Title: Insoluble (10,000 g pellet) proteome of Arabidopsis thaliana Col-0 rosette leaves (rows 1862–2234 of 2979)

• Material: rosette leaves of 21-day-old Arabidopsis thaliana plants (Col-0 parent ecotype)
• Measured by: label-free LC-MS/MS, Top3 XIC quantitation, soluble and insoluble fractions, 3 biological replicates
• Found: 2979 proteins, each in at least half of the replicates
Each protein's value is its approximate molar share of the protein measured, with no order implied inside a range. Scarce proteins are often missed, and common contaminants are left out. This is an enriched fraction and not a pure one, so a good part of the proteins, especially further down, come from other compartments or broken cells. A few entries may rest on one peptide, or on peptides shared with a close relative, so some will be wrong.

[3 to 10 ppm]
4CLL7 (4-coumarate--CoA ligase-like 7); ABC1K3 (Protein ACTIVITY OF BC1 COMPLEX KINASE 3, chloroplastic); ABCB2 (ABC transporter B family member 2); ABCB29 (ABC transporter B family member 29, chloroplastic); ABCF3 (ABC transporter F family member 3); ABCG22 (ABC transporter G family member 22); ACA4 (Calcium-transporting ATPase 4, plasma membrane-type); ACBP4 (Acyl-CoA-binding domain-containing protein 4); ACX3 (Acyl-coenzyme A oxidase 3, peroxisomal); AGAL3 (Alpha-galactosidase 3); AGT2 (Alanine--glyoxylate aminotransferase 2 homolog 1, mitochondrial); AHASS2 (Acetolactate synthase small subunit 2, chloroplastic); AHP2 (Histidine-containing phosphotransfer protein 2); AIG2A (Protein AIG2 A).
AK2 (Aspartokinase 2, chloroplastic); AKR4C10 (Aldo-keto reductase family 4 member C10); AL2 (PHD finger protein ALFIN-LIKE 2); ALDH7B4 (Aldehyde dehydrogenase family 7 member B4); ALEU (Thiol protease aleurain); ALPHAC-AD (AP-2 complex subunit alpha-2); ALY1 (THO complex subunit 4A); AOC2 (Allene oxide cyclase 2, chloroplastic); AP4M (AP-4 complex subunit mu); APG3 (Peptide chain release factor APG3, chloroplastic); APK1 (Adenylyl-sulfate kinase 1, chloroplastic); APP2 (Aminopeptidase P2); ARA1 (L-arabinokinase); ARAD1 (Probable arabinosyltransferase ARAD1).
ARID5 (AT-rich interactive domain-containing protein 5); ARL8A (ADP-ribosylation factor-like protein 8a); ARP2 (Large ribosomal subunit protein uL3y); ASD1 (Alpha-L-arabinofuranosidase 1); ASE2 (Amidophosphoribosyltransferase 2, chloroplastic); At1g03900 (Uncharacterized protein At1g03900); At1g05350 (Ubiquitin-like modifier-activating enzyme 5); At1g06550 (3-hydroxyisobutyryl-CoA hydrolase-like protein 5); At1g07360 (Zinc finger CCCH domain-containing protein 4); At1g07440 (Tropinone reductase homolog At1g07440); At1g07700 (Thioredoxin-like 4, chloroplastic); At1g08160 (Uncharacterized protein At1g08160); At1g14650 (Probable splicing factor 3A subunit 1); At1g26460 (Pentatricopeptide repeat-containing protein At1g26460, mitochondrial).
At1g47710 (Serpin-ZX); At1g50920 (Nucleolar GTP-binding protein 1); At1g52360 (Coatomer subunit beta'-2); At1g54220 (Dihydrolipoyllysine-residue acetyltransferase component 3 of pyruvate dehydrogenase complex, mitochondrial); At1g60420 (Probable nucleoredoxin 1); At1g77710 (Ubiquitin-fold modifier 1); At1g79010 (NADH dehydrogenase [ubiquinone] iron-sulfur protein 8-A, mitochondrial); At2g17695 (UPF0548 protein At2g17695); At2g18110 (Elongation factor 1-delta 2); At2g18990 (Thioredoxin domain-containing protein 9 homolog); At2g20280 (Zinc finger CCCH domain-containing protein 21); At2g47970 (NPL4-like protein 2); At3g02770 (Putative 4-hydroxy-4-methyl-2-oxoglutarate aldolase 1); At3g02880 (Probable inactive receptor kinase At3g02880).
At3g03070 (NADH dehydrogenase [ubiquinone] iron-sulfur protein 6, mitochondrial); At3g04760 (Pentatricopeptide repeat-containing protein At3g04760, chloroplastic); At3g14220 (GDSL esterase/lipase At3g14220); At3g26720 (Alpha-mannosidase At3g26720); At3g49140 (Uncharacterized protein At3g49140); At4g12980 (Cytochrome b561 and DOMON domain-containing protein At4g12980); At4g14360 (Probable methyltransferase PMT3); At4g26390 (Probable pyruvate kinase, cytosolic isozyme); At4g26910 (Dihydrolipoyllysine-residue succinyltransferase component of 2-oxoglutarate dehydrogenase complex 2, mitochondrial); At5g01750 (Protein LURP-one-related 15); At5g02940 (Putative ion channel POLLUX-like 1); At5g22620 (Probable 2-carboxy-D-arabinitol-1-phosphatase); At5g23250 (Succinate--CoA ligase [ADP-forming] subunit alpha-2, mitochondrial); At5g45950 (GDSL esterase/lipase At5g45950).
At5g47570 (NADH dehydrogenase [ubiquinone] 1 beta subcomplex subunit 8, mitochondrial); At5g48380 (Probably inactive leucine-rich repeat receptor-like protein kinase At5g48380); At5g53850 (Probable bifunctional methylthioribulose-1-phosphate dehydratase/enolase-phosphatase E1); At5g65370 (Putative clathrin assembly protein At5g65370); ATR2 (NADPH--cytochrome P450 reductase 2); ATS3A (Embryo-specific protein ATS3A); ATS3B (Embryo-specific protein ATS3B); AXR4 (Protein AUXIN RESPONSE 4); BAG4 (BAG family molecular chaperone regulator 4); BFRUCT3 (Acid beta-fructofuranosidase 3, vacuolar); BG2 (Glucan endo-1,3-beta-glucosidase, acidic isoform); BOLA1 (Protein BOLA1, chloroplastic); CALS12 (Callose synthase 12); CAR10 (Protein C2-DOMAIN ABA-RELATED 10).
CAS1 (Cycloartenol synthase); CBSCBSPB3 (CBS domain-containing protein CBSCBSPB3); CDI (Protein CDI); CDKA-1 (Cyclin-dependent kinase A-1); CENH3 (Histone H3-like centromeric protein CENH3); CESA6 (Cellulose synthase A catalytic subunit 6 [UDP-forming]); CGR3 (Probable pectin methylesterase CGR3); CHI3 (Probable chalcone--flavanone isomerase 3); CINV1 (Alkaline/neutral invertase CINV1); CIPK26 (CBL-interacting serine/threonine-protein kinase 26); CIPK9 (CBL-interacting serine/threonine-protein kinase 9); CKA4 (Casein kinase II subunit alpha-4, chloroplastic); CML12 (Calmodulin-like protein 12); COAD (Phosphopantetheine adenylyltransferase).
COB (Protein COBRA); COV1 (Protein CONTINUOUS VASCULAR RING 1); CPA (N-carbamoylputrescine amidase); CPFTSY (Cell division protein FtsY homolog, chloroplastic); CPK5 (Calcium-dependent protein kinase 5); CPSF160 (Cleavage and polyadenylation specificity factor subunit 1); CRK2 (Cysteine-rich receptor-like protein kinase 2); CRK9 (Putative cysteine-rich receptor-like protein kinase 9); CRL (Chromophore lyase CRL, chloroplastic); CSLB4 (Cellulose synthase-like protein B4); CSN7 (COP9 signalosome complex subunit 7); CSP4 (Cold shock domain-containing protein 4); CYP20-1 (Peptidyl-prolyl cis-trans isomerase CYP20-1); CYP22 (Peptidyl-prolyl cis-trans isomerase CYP22).
CYP71B7 (Cytochrome P450 71B7); CYP83B1 (Cytochrome P450 83B1); CYP97A3 (Protein LUTEIN DEFICIENT 5, chloroplastic); CYS3 (Cysteine proteinase inhibitor 3); CYSD1 (Bifunctional L-3-cyanoalanine synthase/cysteine synthase D1); CYT1 (Mannose-1-phosphate guanylyltransferase 1); CYTB5-B (Cytochrome b5 isoform B); DAAT (D-amino-acid transaminase, chloroplastic); DDL (FHA domain-containing protein DDL); DRT102 (DNA damage-repair/toleration protein DRT102); DSK2B (Ubiquitin domain-containing protein DSK2b); ECHIA (Probable enoyl-CoA hydratase 1, peroxisomal); EGY1 (Probable zinc metalloprotease EGY1, chloroplastic); EIF4E1 (Eukaryotic translation initiation factor 4E-1).
ELF5A-3 (Eukaryotic translation initiation factor 5A-3); ELI5 (Phenylacetaldehyde synthase); ENO3 (Cytosolic enolase 3); ENODL13 (Early nodulin-like protein 13); ERD7 (Protein EARLY-RESPONSIVE TO DEHYDRATION 7, chloroplastic); ERF1-3 (Eukaryotic peptide chain release factor subunit 1-3); EXO (Protein EXORDIUM); EXO70A1 (Exocyst complex component EXO70A1); EXO84B (Exocyst complex component EXO84B); FAHD1 (Oxaloacetate tautomerase FAHD1, mitochondrial); FAX1 (Protein FATTY ACID EXPORT 1, chloroplastic); FER (Receptor-like protein kinase FERONIA); FIGL1 (ATPase family AAA domain-containing protein FIGL1); FKBP16-1 (Peptidyl-prolyl cis-trans isomerase FKBP16-1, chloroplastic).
FKBP18 (Peptidyl-prolyl cis-trans isomerase FKBP18, chloroplastic); FLA16 (Fasciclin-like arabinogalactan protein 16); FLOT2 (Flotillin-like protein 2); FLS1 (Flavonol synthase/flavanone 3-hydroxylase); FZL (Probable transmembrane GTPase FZO-like, chloroplastic); GAE1 (UDP-glucuronate 4-epimerase 1); GASA14 (Gibberellin-regulated protein 14); GASA6 (Gibberellin-regulated protein 6); GAT1 (Thioredoxin M3, chloroplastic); GAUT1 (Polygalacturonate 4-alpha-galacturonosyltransferase); GAUT10 (Probable galacturonosyltransferase 10); GAUT11 (Hexosyltransferase GAUT11); GEM (GLABRA2 expression modulator); GGCT2;3 (Gamma-glutamylcyclotransferase 2-3).
GLN1-5 (Glutamine synthetase cytosolic isozyme 1-5); GLPK (Glycerol kinase); GLX2-2 (Hydroxyacylglutathione hydrolase cytoplasmic); GPAT4 (Glycerol-3-phosphate 2-O-acyltransferase 4); GPL1 (GLABROUS1 enhancer-binding protein-like 1); GPP2 ((DL)-glycerol-3-phosphatase 2); GRP3 (Glycine-rich protein 3); GRXC5 (Glutaredoxin-C5, chloroplastic); GSTU27 (Glutathione S-transferase U27); GUN4 (Tetrapyrrole-binding protein, chloroplastic); HCAR (7-hydroxymethyl chlorophyll a reductase, chloroplastic); HEXO3 (Beta-hexosaminidase 3); HISN2 (Histidine biosynthesis bifunctional protein hisIE, chloroplastic); HISN6B (Histidinol-phosphate aminotransferase 2, chloroplastic).
HIT4 (Protein HEAT INTOLERANT 4); HMGS (Hydroxymethylglutaryl-CoA synthase); HP30-2 (Chloroplastic import inner membrane translocase subunit HP30-2); HPAT1 (Hydroxyproline O-arabinosyltransferase 1); HRD3A (ERAD-associated E3 ubiquitin-protein ligase component HRD3A); HSK (Homoserine kinase); HSP70-14 (Heat shock 70 kDa protein 14); HSP70-2 (Heat shock 70 kDa protein 2); ILL1 (IAA-amino acid hydrolase ILR1-like 1); IMPA4 (Importin subunit alpha-4); IPP2 (Isopentenyl-diphosphate Delta-isomerase II, chloroplastic); IQD31 (Protein IQ-DOMAIN 31); IQD32 (Protein IQ-DOMAIN 32); ISPE (4-diphosphocytidyl-2-C-methyl-D-erythritol kinase, chloroplastic).
ISU1 (Iron-sulfur cluster assembly protein 1); JAL33 (Jacalin-related lectin 33); JMJ30 (Lysine-specific demethylase JMJ30); KCR1 (Very-long-chain 3-oxoacyl-CoA reductase 1); KDSB (3-deoxy-manno-octulosonate cytidylyltransferase, mitochondrial); KING1 (SNF1-related protein kinase regulatory subunit gamma-1); LARP1A (La-related protein 1A); LEC (Lectin-like protein LEC); LIP1 (Lipoyl synthase, mitochondrial); LSM4 (Sm-like protein LSM4); LSMT-L ([Fructose-bisphosphate aldolase]-lysine N-methyltransferase, chloroplastic); LTA3 (Dihydrolipoyllysine-residue acetyltransferase component 1 of pyruvate dehydrogenase complex, mitochondrial); LTO1 (Thiol-disulfide oxidoreductase LTO1); LTP4 (Non-specific lipid-transfer protein 4).
LTPG13 (Non-specific lipid transfer protein GPI-anchored 13); LYM1 (LysM domain-containing GPI-anchored protein 1); MAGO (Protein mago nashi homolog); MBF1B (Multiprotein-bridging factor 1b); MFDX2 (Adrenodoxin-like protein 2, mitochondrial); MLP28 (MLP-like protein 28); MORF6 (Multiple organellar RNA editing factor 6, mitochondrial); MOS1 (Protein MODIFIER OF SNC1 1); MOS4 (Pre-mRNA-splicing factor SPF27 homolog); MPC4 (Mitochondrial pyruvate carrier 4); MRG1 (Protein MRG1); MS3 (5-methyltetrahydropteroyltriglutamate--homocysteine methyltransferase 3, chloroplastic); MSSP1 (Monosaccharide-sensing protein 1); MVP1 (Inactive GDSL esterase/lipase-like protein 25).
NAI2 (TSA1-like protein); ndhF (NAD(P)H-quinone oxidoreductase subunit 5, chloroplastic); NFYB2 (Nuclear transcription factor Y subunit B-2); NFYC9 (Nuclear transcription factor Y subunit C-9); NHL3 (NDR1/HIN1-like protein 3); NIFS1 (Cysteine desulfurase, mitochondrial); NIFU1 (NifU-like protein 1, chloroplastic); NRPB2 (DNA-directed RNA polymerase II subunit 2); NSN1 (Guanine nucleotide-binding protein-like NSN1); NSP1 (Thiohydroximate-O-sulfate sulfur/sulfate-lyase (nitrile-forming) NSP1); NTR2 (Thioredoxin reductase 2); NUP133 (Nuclear pore complex protein NUP133); NUP35 (Nuclear pore complex protein NUP35); NUP50A (Nuclear pore complex protein NUP50A).
NUP98A (Nuclear pore complex protein NUP98A); OPR3 (12-oxophytodienoate reductase 3); OST3B (Probable dolichyl-diphosphooligosaccharide--protein glycosyltransferase subunit 3B); OVA7 (Serine--tRNA ligase, chloroplastic/mitochondrial); OVA9 (Glutamine--tRNA ligase, cytoplasmic); P4H2 (Prolyl 4-hydroxylase 2); P4H5 (Prolyl 4-hydroxylase 5); P5CSA (Delta-1-pyrroline-5-carboxylate synthase A); PAA2 (Proteasome subunit alpha type-6-B); PAD1 (Proteasome subunit alpha type-7-A); PAE1 (Proteasome subunit alpha type-5-A); PAE12 (Pectin acetylesterase 12); PAO (Pheophorbide a oxygenase, chloroplastic); PATL3 (Patellin-3).
PBD2 (Proteasome subunit beta type-2-B); PCO3 (Plant cysteine oxidase 3); PDC2 (Pyruvate decarboxylase 2); PDH-E1 BETA (Pyruvate dehydrogenase E1 component subunit beta-2, chloroplastic); PDIL1-3 (Protein disulfide isomerase-like 1-3); PDIL5-4 (Protein disulfide-isomerase 5-4); PER31 (Peroxidase 31); PFD2 (Prefoldin subunit 2); PGDH3 (D-3-phosphoglycerate dehydrogenase 3, chloroplastic); PGL2 (Probable 6-phosphogluconolactonase 2); PHB1 (Prohibitin-1, mitochondrial); PHOS34 (Universal stress protein PHOS34); PIP (Proline iminopeptidase); PIP2-3 (Aquaporin PIP2-3).
PKP3 (Plastidial pyruvate kinase 3, chloroplastic); POLD2 (DNA polymerase delta small subunit); PRA1B1 (PRA1 family protein B1); PRFB1 (Peptide chain release factor PrfB1, chloroplastic); PRIN2 (Protein PLASTID REDOX INSENSITIVE 2, chloroplastic); PRMT14 (Probable histone-arginine methyltransferase 1.4); PRP38 (Pre-mRNA-splicing factor 38); PSA2 (Protein PHOTOSYSTEM I ASSEMBLY 2, chloroplastic); PSB28 (Photosystem II reaction center PSB28 protein, chloroplastic); PTAC12 (Protein PLASTID TRANSCRIPTIONALLY ACTIVE 12, chloroplastic); PTAC2 (Pentatricopeptide repeat-containing protein At1g74850, chloroplastic); PU1 (Pullulanase 1, chloroplastic); PUR5 (Phosphoribosylformylglycinamidine cyclo-ligase, chloroplastic); PUR7 (Phosphoribosylaminoimidazole-succinocarboxamide synthase, chloroplastic).
PVA21 (Vesicle-associated protein 2-1); QUA3 (Probable pectin methyltransferase QUA3); RABA1B (Ras-related protein RABA1b); RABA2C (Ras-related protein RABA2c); RAD23C (Ubiquitin receptor RAD23c); RAD52-2 (DNA repair RAD52-like protein 2, chloroplastic); RAE1 (Protein RAE1); RANBP1C (Ran-binding protein 1 homolog c); RBP47A (Polyadenylate-binding protein RBP47A); RBP47C (Polyadenylate-binding protein RBP47C); RD21B (Probable cysteine protease RD21B); RDL2 (Probable cysteine protease RDL2); RE (Protein RETICULATA, chloroplastic); RFS5 (Probable galactinol--sucrose galactosyltransferase 5).
RGI2 (LRR receptor-like serine/threonine-protein kinase RGI2); RH14 (DEAD-box ATP-dependent RNA helicase 14); RH8 (DEAD-box ATP-dependent RNA helicase 8); RHM3 (Trifunctional UDP-glucose 4,6-dehydratase/UDP-4-keto-6-deoxy-D-glucose 3,5-epimerase/UDP-4-keto-L-rhamnose-reductase RHM3); RLM3 (Disease resistance protein RLM3); RNS2 (Ribonuclease 2); RPL18AC (Large ribosomal subunit protein eL20x); RPL19B (Large ribosomal subunit protein eL19z); RPL26B (Large ribosomal subunit protein uL24y); RPL37B (Large ribosomal subunit protein eL37y); RPL7A (Large ribosomal subunit protein uL30z); RPN1B (26S proteasome non-ATPase regulatory subunit 2 homolog B); RPN8A (26S proteasome non-ATPase regulatory subunit 7 homolog A); RPN9B (26S proteasome non-ATPase regulatory subunit 13 homolog B).
RPP2D (Large ribosomal subunit protein P2w); RPS16A (Small ribosomal subunit protein uS9z); RPT4B (26S proteasome regulatory subunit S10B homolog B); RPT6A (26S proteasome regulatory subunit 8 homolog A); RPT6B (26S proteasome regulatory subunit 8 homolog B); RSZ21 (Serine/arginine-rich splicing factor RSZ21); RUB1 (Ubiquitin-NEDD8-like protein RUB1); RZ1B (Glycine-rich RNA-binding protein RZ1B); SAD2 (Importin beta-like SAD2); SAR1A (Small COPII coat GTPase SAR1A); SBE2.1 (1,4-alpha-glucan-branching enzyme 2-1, chloroplastic/amyloplastic); SBT2.6 (Subtilisin-like protease SBT2.6); SBT3.13 (Subtilisin-like protease SBT3.13); SC35 (Serine/arginine-rich splicing factor SC35).
SCAMP4 (Secretory carrier-associated membrane protein 4); SDH2-1 (Succinate dehydrogenase [ubiquinone] iron-sulfur subunit 1, mitochondrial); SDH4 (Succinate dehydrogenase subunit 4, mitochondrial); SEC24B (Protein transport protein SEC24 B); SEC6 (Exocyst complex component SEC6); SEOA (Protein SIEVE ELEMENT OCCLUSION A); SKL1 (Probable inactive shikimate kinase like 1, chloroplastic); SKP1A (SKP1-like protein 1A); SMD1B (Small nuclear ribonucleoprotein SmD1b); SMT1 (Cycloartenol-C-24-methyltransferase); SNAP33 (SNAP25 homologous protein SNAP33); SNF4 (Sucrose nonfermenting 4-like protein); SQD2 (Sulfoquinovosyl transferase SQD2); SS2 (Starch synthase 2, chloroplastic/amyloplastic).
SS3 (Starch synthase 3, chloroplastic/amyloplastic); SSU3 (3-isopropylmalate dehydratase small subunit 3); SUC2 (Sucrose transport protein SUC2); SUMO1 (Small ubiquitin-related modifier 1); SUS6 (Sucrose synthase 6); SWA1 (Protein SLOW WALKER 1); SWEET11 (Bidirectional sugar transporter SWEET11); SYCO (Cysteine--tRNA ligase, chloroplastic/mitochondrial); SYP121 (Syntaxin-121); TGD2 (Protein TRIGALACTOSYLDIACYLGLYCEROL 2, chloroplastic); TIC (Protein TIME FOR COFFEE); TIC20-II (Protein TIC 20-II, chloroplastic); TIM10 (Mitochondrial import inner membrane translocase subunit TIM10); TIM9 (Mitochondrial import inner membrane translocase subunit TIM9).
TIR (Toll/interleukin-1 receptor-like protein); TMN3 (Transmembrane 9 superfamily member 3); TMN8 (Transmembrane 9 superfamily member 8); TOM20-2 (Mitochondrial import receptor subunit TOM20-2); TPL (Protein TOPLESS); TPS7 (Probable alpha,alpha-trehalose-phosphate synthase [UDP-forming] 7); TRX4 (Thioredoxin H4); TUBB7 (Tubulin beta-7 chain); U2AF35A (Splicing factor U2af small subunit A); UBA2 (Ubiquitin-activating enzyme E1 2); UBC1 (Ubiquitin-conjugating enzyme E2 1); UBC7 (Ubiquitin-conjugating enzyme E2 7); UCH3 (Ubiquitin carboxyl-terminal hydrolase 3); UEV1C (Ubiquitin-conjugating enzyme E2 variant 1C).
UGE1 (Bifunctional UDP-glucose 4-epimerase and UDP-xylose 4-epimerase 1); UGGT (UDP-glucose:glycoprotein glucosyltransferase); UGT72B1 (UDP-glycosyltransferase 72B1); UGT78D2 (Flavonol 3-O-glucosyltransferase); UGT80A2 (Sterol 3-beta-glucosyltransferase UGT80A2); USP (UDP-sugar pyrophosphorylase); UXS4 (UDP-glucuronic acid decarboxylase 4); VAC14 (Protein VAC14 homolog); VHA-c4 (V-type proton ATPase subunit c4); VHA-d1 (V-type proton ATPase subunit d1); VPS29 (Vacuolar protein sorting-associated protein 29); VSR4 (Vacuolar-sorting receptor 4); WAT1 (Protein WALLS ARE THIN 1); WCRKC1 (Thioredoxin-like 3-1, chloroplastic).
WCRKC2 (Thioredoxin-like 3-2, chloroplastic); WHY1 (Single-stranded DNA-binding protein WHY1, chloroplastic); WHY3 (Single-stranded DNA-binding protein WHY3, chloroplastic); XPO1 (Protein EXPORTIN 1A); XTH24 (Xyloglucan endotransglucosylase/hydrolase protein 24); XTH9 (Xyloglucan endotransglucosylase/hydrolase protein 9); YAO (U3 snoRNP-associated protein-like YAO); YKT61 (VAMP-like protein YKT61); ZFN1 (Zinc finger CCCH domain-containing protein 33).